Os01g0668100 protein (Os01g0668100) in Oryza sativa

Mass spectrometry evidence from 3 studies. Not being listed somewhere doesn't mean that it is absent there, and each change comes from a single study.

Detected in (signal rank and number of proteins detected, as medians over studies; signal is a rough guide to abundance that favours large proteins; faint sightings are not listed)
seedling; #280 of 4200 (1 study)
shoot (Oryza sativa with Rhizoctonia solani); #750 of 4300 (1 study)
shoot; #820 of 4300 (1 study)
leaf; #6700 of 10000 (1 study)

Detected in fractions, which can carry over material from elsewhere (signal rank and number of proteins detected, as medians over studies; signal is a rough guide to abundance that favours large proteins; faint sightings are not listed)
shoot, extracellular vesicles (Oryza sativa with Rhizoctonia solani); #37 of 3300 (1 study)
shoot, extracellular vesicles; #49 of 3900 (1 study)